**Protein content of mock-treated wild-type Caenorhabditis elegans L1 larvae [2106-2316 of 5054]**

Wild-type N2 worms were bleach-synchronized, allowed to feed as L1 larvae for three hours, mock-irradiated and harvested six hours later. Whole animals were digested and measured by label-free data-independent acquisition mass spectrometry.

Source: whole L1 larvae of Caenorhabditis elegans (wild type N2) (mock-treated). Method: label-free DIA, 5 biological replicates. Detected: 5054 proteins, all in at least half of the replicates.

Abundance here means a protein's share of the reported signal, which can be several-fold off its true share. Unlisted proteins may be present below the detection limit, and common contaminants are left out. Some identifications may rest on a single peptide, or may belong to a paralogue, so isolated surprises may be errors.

DeHydrogenases, Short chain (dhs-1) [P91013]: 57 ppm; Pre-mRNA-splicing factor SPF27 (CELE_T12A2.7) [Q22417]: 57 ppm; DNA replication licensing factor mcm-4 (mcm-4) [Q95XQ8]: 57 ppm; Exosome complex component RRP4 homolog (exos-2) [Q95XD0]: 57 ppm; DUF5683 domain-containing protein (C29G2.3) [O16886]: 57 ppm; Protein tincar (CELE_K09F5.6) [Q95QC9]: 57 ppm; Growth-regulating factor (CELE_ZK470.2) [H2KZP7]: 57 ppm; Calponin-homology (CH) domain-containing protein (CELE_T15B12.1) [G4SJU0]: 57 ppm; Sodium: Neurotransmitter symporter Family (snf-1) [O44752]: 57 ppm; Telomere_reg-2 domain-containing protein (CELE_F55A12.5) [O01756]: 57 ppm; RNA polymerase II-associated factor 1 homolog (tag-343) [Q9TZM9]: 57 ppm; Dietary restriction down regulated (drd-5) [Q20840]: 57 ppm; SPRY domain-containing protein 7 (CELE_F18H3.1) [Q19577]: 56 ppm; Choline/carnitine acyltransferase domain-containing protein (B0395.3) [Q17499]: 56 ppm; EF HanD calcium binding protein (efhd-1) [Q9U2A6]: 56 ppm.
Argonaute protein wago-1 (wago-1) [Q21770]: 56 ppm; Coenzyme Q-binding protein COQ10 START domain-containing protein (CELE_R144.13) [Q304F0]: 56 ppm; C-type LECtin (clec-51) [Q17450]: 56 ppm; Decapping nuclease (CELE_M01G12.9) [O62317]: 56 ppm; BTB domain-containing protein (kvs-5) [U4PAX5]: 56 ppm; [acyl-carrier-protein] S-malonyltransferase (C50D2.9) [Q8ITY6]: 56 ppm; CYclophyliN (cyn-16) [Q9XXI7]: 56 ppm; Vertebrate proteoglycan TESTican homolog (test-1) [O44466]: 56 ppm; NOT-Like (Yeast CCR4/NOT complex component) (ntl-2) [Q10923]: 56 ppm; Mitochondrial Ribosomal Protein, Large (mrpl-38) [Q9BL86]: 56 ppm; Pol II C-terminal Interaction Domain Suppressor (cids-2) [A5Z2V0]: 56 ppm; HIstone Nuclear Factor p (P) homolog (hinf-1) [O45494]: 56 ppm; ShKT domain-containing protein (C14C6.2) [A0A0K3AXM4]: 56 ppm; TWiK family of potassium channels (twk-49) [Q65XY3]: 56 ppm; Phosphorylated adapter RNA export protein (CELE_Y71H2B.2) [Q9N4E8]: 56 ppm.
RNA Polymerase II (B) subunit (rpb-4) [O02092]: 56 ppm; Relative of Woc homolog (row-1) [A5JYT9]: 56 ppm; PH domain-containing protein (CELE_F11D5.1) [H2KZQ0]: 56 ppm; RRM domain-containing protein (CELE_Y57G11C.9) [Q9U202]: 56 ppm; RNP (RRM RNA binding domain) containing (rnp-2) [Q21322]: 56 ppm; LiPid Depleted (lpd-2) [Q8IG68]: 56 ppm; GLoBin related (glb-17) [D0VWM4]: 56 ppm; Replication stress response regulator SDE2 (CELE_F53F4.14) [G5EC45]: 56 ppm; Activating signal cointegrator 1 complex subunit 3 (CELE_Y54E2A.4) [Q9XWI1]: 56 ppm; EF-hand domain-containing protein (CELE_T04F3.4) [Q22159]: 56 ppm; Na-K-Cl Cotransporter homolog (nkcc-1) [G5EEQ4]: 56 ppm; One IG domain (oig-2) [Q9XWM1]: 56 ppm; Fatty Acid/Retinol binding protein (far-6) [Q9XUB7]: 56 ppm; Piwi-like protein (ppw-2) [Q9N585]: 56 ppm; Glycine Rich Secreted Protein (grsp-3) [Q18444]: 56 ppm.
Calpain clp-4 (clp-4) [Q8IAA9]: 55 ppm; Diacylglycerol kinase (dgk-2) [H2KYI9]: 55 ppm; Eukaryotic Initiation Factor (eif-2d) [Q18186]: 55 ppm; small monomeric GTPase (aex-6) [G5EBS5]: 55 ppm; Multiple PDZ domain protein (mpz-1) [G5EC55]: 55 ppm; SLC (SoLute Carrier) homolog (slc-25a21) [O62347]: 55 ppm; TRansport of membrane to Cell Surface (trcs-2) [Q22047]: 55 ppm; Hepatocellular carcinoma-associated antigen 59 (CELE_T23G11.4) [Q9XVH9]: 55 ppm; DNA-directed RNA polymerase subunit (rpc-1) [Q18566]: 55 ppm; Transcellular chaperone signaling (X)cross tissue (CELE_F20A1.10) [Q19616]: 55 ppm; DUF19 domain-containing protein (CELE_F41E6.12) [O16465]: 55 ppm; Exosome complex component 10 homolog (crn-3) [G5EBX6]: 55 ppm; Transmembrane protein (CELE_T01G1.2) [O45723]: 55 ppm; VAC (Yeast VACuole morphology)-Like (vacl-14) [Q21225]: 55 ppm; Solute carrier family 12 member 9 (CELE_T04B8.5) [A0A0K3AX20]: 55 ppm.
EthanolaminePhosphoTransferase 1 homolog (CELE_F54D7.2) [O44732]: 55 ppm; Prion-like-(Q/N-rich)-domain-bearing protein (pqn-89) [Q9N2X8]: 55 ppm; BAI1-associated protein 3 (CELE_F54G2.1) [Q400L7]: 55 ppm; TransThyretin-Related family domain (ttr-28) [Q22035]: 55 ppm; EEA1 (eea-1) [G5ED80]: 55 ppm; Carboxylic ester hydrolase (B0238.1) [O16497]: 55 ppm; Uncharacterized protein (CELE_Y49A10A.2) [Q0KHC1]: 55 ppm; DUF19 domain-containing protein (CELE_T22F7.4) [Q8MP14]: 55 ppm; Cullin-3 (cul-3) [Q17391]: 55 ppm; THO Complex (Transcription factor/nuclear export) subunit (thoc-1) [Q9N5E3]: 55 ppm; TCTP domain-containing protein (CELE_F29C6.1) [G5ECA2]: 55 ppm; Histone deacetylase (hda-10) [Q9U266]: 55 ppm; Histone acetyltransferase (CELE_Y54G2A.26) [Q86FN6]: 54 ppm; GEX Interacting protein (gei-4) [H2L0F6]: 54 ppm; Zinc MetalloProtease (zmp-4) [Q23227]: 54 ppm.
RNA helicase (CELE_Y94H6A.5) [Q688Z3]: 54 ppm; non-specific serine/threonine protein kinase (CELE_F52C12.6) [B5WWL2]: 54 ppm; RAP domain-containing protein (B0564.7) [Q17532]: 54 ppm; Cytochrome c oxidase assembly factor 3 (CELE_F35D11.5) [Q20033]: 54 ppm; Phenazine biosynthesis-like domain-containing protein (CELE_T04A11.2) [G5ECB5]: 54 ppm; Endocytosis protein RME-8 (rme-8) [G5ED36]: 54 ppm; OTUBain deubiquitylating protease homolog (otub-3) [F5GU86]: 54 ppm; Calcium-transporting ATPase (pmr-1) [G5EDU1]: 54 ppm; Phosphofurin acidic cluster sorting protein 2 (tag-232) [Q95QA3]: 54 ppm; GRounDhog (Hedgehog-like family) (grd-3) [Q9TYW7]: 54 ppm; Galectin (C53D6.7) [Q18813]: 54 ppm; SWI/SNF nucleosome remodeling complex component (swsn-9) [A5JYT2]: 54 ppm; RSD-2 domain-containing protein (rsd-2) [Q9XUE3]: 54 ppm; Caffeine Induced Death (S. pombe Cid) homolog (cid-1) [Q09409]: 54 ppm; CMP/dCMP-type deaminase domain-containing protein (CELE_Y48A6B.7) [Q9XXD0]: 54 ppm.
Trafficking protein particle complex subunit 8 (trpp-8) [Q9BI63]: 54 ppm; DUF7622 domain-containing protein (CELE_F44D12.2) [Q20392]: 54 ppm; Cell death-related nuclease 2 (crn-2) [G5EG18]: 54 ppm; Chromobox protein homolog hpl-1 (hpl-1) [G5EET5]: 54 ppm; Thymidylate synthase (tyms-1) [Q9N588]: 54 ppm; Serine or cysteine protease inhibitor (srp-3) [G5ECY2]: 54 ppm; RNA helicase (C46F11.4) [Q93382]: 54 ppm; ParaPleGiN AAA protease family (ppgn-1) [G5EDB6]: 54 ppm; tRNA-uridine aminocarboxypropyltransferase 1 (CELE_Y53C12A.10) [B7WNB4]: 54 ppm; PARP-type domain-containing protein (CELE_K07C5.3) [Q21275]: 54 ppm; AlkylGuanine DNA alkylTransferase (agt-1) [Q2HQK2]: 54 ppm; G domain-containing protein (CELE_Y48E1B.2) [O18196]: 54 ppm; OCRL (Lowe's oculocerebrorenal syndrome protein) homolog (ocrl-1) [O17590]: 53 ppm; Putative cytosolic 5'-nucleotidase 3 (F25B5.3) [Q09315]: 53 ppm; Biotin Protein Ligase (bpl-1) [G5ECZ9]: 53 ppm.
CYtochrome P450 family (cyp-25a2) [Q27476]: 53 ppm; Titin-like (CELE_F35A5.1) [Q20007]: 53 ppm; THO complex subunit 5 (CELE_Y32H12A.2) [C2BR94]: 53 ppm; UDP-GlucuronosylTransferase (ugt-57) [Q19082]: 53 ppm; REST corepressor rcor-1 (rcor-1) [Q95Y41]: 53 ppm; MTTase N-terminal domain-containing protein (CELE_Y92H12BL.4) [Q9BKW0]: 53 ppm; ALdehyde deHydrogenase (alh-11) [Q20352]: 53 ppm; GTPase-activating protein pac-1 (pac-1) [P34288]: 53 ppm; AN1-type domain-containing protein (CELE_F22D6.2) [Q19723]: 53 ppm; ShK domain and PerOxidase domain containing protein (skpo-3) [H2KZ53]: 53 ppm; Tryptophan synthase beta chain-like PALP domain-containing protein (CELE_F01D4.8) [G5EF21]: 53 ppm; Strictosidine synthase conserved region domain-containing protein (CELE_T12G3.4) [Q22437]: 53 ppm; PON (Paraoxonase) and MEC-6 Like (poml-3) [B1V898]: 53 ppm; Guanosine-3',5'-bis(diphosphate) 3'-pyrophosphohydrolase MESH1 (CELE_ZK909.3) [O18307]: 53 ppm; FAR (Factor ARrest) Like (farl-11) [A0A1D3PCL0]: 53 ppm.
Uncharacterized protein (CELE_Y57E12AL.6) [Q9N336]: 53 ppm; Protein kinase domain-containing protein (CELE_W07G4.3) [Q23215]: 53 ppm; BTB domain-containing protein (CELE_R10E4.1) [Q21899]: 53 ppm; INTegrator complex Subunit homolog (CELE_W04A4.5) [O18167]: 53 ppm; Zrt (ZRT), Irt-(IRT-) like Protein Transporter (zipt-11) [P91354]: 53 ppm; Vacuolar H ATPase (vha-20) [Q9XTY9]: 52 ppm; ProGRaNulin homolog (pgrn-1) [Q7JKP2]: 52 ppm; Uncharacterized protein (CELE_T23F4.2) [A0A0S4XR68]: 52 ppm; Carboxylic ester hydrolase (ace-3) [Q9U295]: 52 ppm; E2F-associated phosphoprotein (CELE_F48E8.2) [Q09395]: 52 ppm; LSM Sm-like protein (lsm-1) [Q20229]: 52 ppm; Asparagine Linked Glycosylation (ALG) homolog, Nematode (algn-7) [Q9U1Z2]: 52 ppm; TropoMoDulin (tmd-2) [Q8I7M7]: 52 ppm; Endoplasmic Reticulum Oxidase (ero-1) [B7FAS8]: 52 ppm; SarcoGlycaN (sgn-1) [Q19185]: 52 ppm.
TLDc domain-containing protein (CELE_Y39A3CL.4) [G4SRU7]: 52 ppm; Steroidogenic acute regulatory-like protein 1 (strl-1) [O17883]: 52 ppm; Heavy chain, Unconventional Myosin (hum-1) [Q19901]: 52 ppm; Triokinase/FMN cyclase (CELE_W02H5.8) [Q9N5C4]: 52 ppm; Chromatin complexes subunit BAP18 (CELE_Y43F8C.6) [H8ESF1]: 52 ppm; Nanos-type domain-containing protein (CELE_Y43F4A.3) [O45929]: 52 ppm; SCP-Like extracellular protein (scl-3) [G5EF50]: 52 ppm; MAD (Yeast Mitosis arrest DeFicient) related (mdf-2) [Q9NGT3]: 52 ppm; NADAR domain-containing protein (C23G10.8) [Q9GYR5]: 52 ppm; ABl Interactor homolog (abi-1) [Q10929]: 52 ppm; MATH (Meprin-associated Traf homology) domain containing (math-34) [H2L040]: 52 ppm; AQuaPorin or aquaglyceroporin related (aqp-8) [Q7Z137]: 52 ppm; Fungal lipase-type domain-containing protein (CELE_T10B5.7) [O76409]: 51 ppm; WAVE (Actin cytoskeleton modulator) homolog (wve-1) [Q9XVK6]: 51 ppm; DNA/RNA-binding protein Alba-like domain-containing protein (CELE_ZK632.14) [Q7YWL9]: 51 ppm.
ENdoSulfine Alpha (ensa-1) [Q9XU56]: 51 ppm; EGF-like domain-containing protein (CELE_F40A3.2) [O16265]: 51 ppm; PARN (Poly(A)-specific RiboNuclease) homolog (parn-2) [Q9NA76]: 51 ppm; Uncharacterized protein (CELE_W06A7.2) [Q23186]: 51 ppm; ATP synthase subunit C lysine N-methyltransferase (Y39A1A.21) [Q9XX11]: 51 ppm; Transmembrane protein 53 (CELE_T10B11.6) [Q9TZH8]: 51 ppm; P300/CBP Associated Factor homolog (pcaf-1) [Q9N3S7]: 51 ppm; SOSS complex subunit A homolog (CELE_Y92H12A.4) [W6RQY9]: 51 ppm; TransThyretin-Related family domain (ttr-25) [Q9XXQ6]: 51 ppm; THO Complex (Transcription factor/nuclear export) subunit (thoc-3) [P91867]: 51 ppm; Dicer Related Helicase (drh-3) [Q93413]: 51 ppm; Transcription initiation factor TFIID subunit 9 (taf-9) [O45784]: 51 ppm; Cleavage and Polyadenylation Specificity Factor (cpsf-3) [Q95PY8]: 51 ppm; Clip domain-containing protein (CELE_F18E9.3) [Q19568]: 51 ppm; Ubiquitin Specific Protease (usp-39) [O44787]: 51 ppm.
OB domain-containing protein (CELE_F17C11.4) [N1NVB6]: 51 ppm; tRNA (adenine(58)-N(1))-methyltransferase catalytic subunit TRMT61A (CELE_W02A11.1) [G5EGR8]: 51 ppm; Prolyl Carboxy Peptidase like (pcp-2) [G5EFJ8]: 51 ppm; AdaPtin, Small chain (Clathrin associated complex) (aps-3) [Q8T874]: 51 ppm; Piwi-like protein (ppw-1) [A0A0U1RML5]: 51 ppm; Probable ATP-dependent RNA helicase DDX52 (CELE_R05D11.4) [Q21736]: 51 ppm; Activator of basal transcription 1 (CELE_F57B10.8) [O44734]: 50 ppm; EF-hand domain-containing protein (CELE_T10H9.8) [Q1XFY4]: 50 ppm; Lysosomal cobalamin transporter (CELE_R12C12.9) [H2L0B6]: 50 ppm; ACid Phosphatase family (acp-5) [Q19390]: 50 ppm; Hikeshi-like domain-containing protein (CELE_F42A6.6) [K8ERU5]: 50 ppm; Ubiquitin carboxyl-terminal hydrolase (CELE_T24B8.7) [G5EG81]: 50 ppm; 3'-5' exonuclease domain-containing protein (CELE_Y57A10A.13) [Q9NA69]: 50 ppm; C2 domain-containing protein (CELE_R11G1.6) [H2KYE1]: 50 ppm; Neuropeptide-Like Protein (nlp-47) [O76722]: 50 ppm.
Gamma-glutamyltranspeptidase 1 (CELE_Y7A9A.1) [O18256]: 50 ppm; Embryonic mRna (mRNA) Anterior (era-1) [O45146]: 50 ppm; LIM domain family (lim-8) [Q8MNT0]: 50 ppm; RRM domain-containing protein (CELE_H28G03.1) [H2L0D0]: 50 ppm; V-type proton ATPase 21 kDa proteolipid subunit c'' (vha-4) [G5EDB8]: 50 ppm; SYMpleKin cleavage and polyadenylation factor (symk-1) [O16929]: 50 ppm; GOLD domain-containing protein (CELE_K08E4.6) [Q21336]: 50 ppm; Glutamyl-tRNA(Gln) amidotransferase subunit A, mitochondrial (CELE_Y41D4A.6) [Q95Y25]: 50 ppm; Splicing factor YJU2 (CELE_F37C12.1) [Q20124]: 50 ppm; EGF-like domain-containing protein (C01B10.6) [H2KYC9]: 50 ppm; SREBP Cleavage activating Protein (SCAP) homolog (scp-1) [Q18968]: 50 ppm; Microtubule-Associated Protein Homolog (maph-1.3) [Q18494]: 50 ppm; CREB homolog crh-1 (crh-1) [Q9U2I0]: 50 ppm; N-alpha-acetyltransferase 40 (CELE_Y38A10A.7) [Q95X11]: 50 ppm; Kinesin-like protein (klp-7) [G5ED75]: 50 ppm.
P-GlycoProtein related (pgp-5) [B6VQ78]: 50 ppm; TYRosinase (tyr-4) [O01497]: 50 ppm; Kinesin-like protein unc-104 (unc-104) [P23678]: 49 ppm; Beta-Carotene 15,15'-MonoOxygenase (bcmo-2) [Q9TXT9]: 49 ppm; NudC domain-containing protein 1 (C44E4.5) [A6PVA1]: 49 ppm; GOST seven transmembrane domain-containing protein (C52B9.4) [Q22938]: 49 ppm; PIX (PAK (p21-activated kinase) Interacting eXchange factor) homolog (pix-1) [Q21430]: 49 ppm; Ras-related protein rab-39 (rab-39) [Q18969]: 49 ppm; Golgi resident protein GCP60 (CELE_Y41E3.7) [A0A078BQL1]: 49 ppm; GATA-type domain-containing protein (lin-66) [O62020]: 49 ppm; E3 ubiquitin-protein ligase wwp-1 (wwp-1) [Q9N2Z7]: 49 ppm; Probable type I inositol 1,4,5-trisphosphate 5-phosphatase (ipp-5) [Q17848]: 49 ppm; Diphthine--ammonia ligase (CELE_E01A2.5) [Q966L4]: 49 ppm; Restriction endonuclease (CELE_F58F9.3) [Q20990]: 49 ppm; 1,2-dihydroxy-3-keto-5-methylthiopentene dioxygenase (CELE_F42F12.4) [Q20340]: 49 ppm.
DUF4140 domain-containing protein (C52D10.3) [A0A0K3AXD0]: 49 ppm.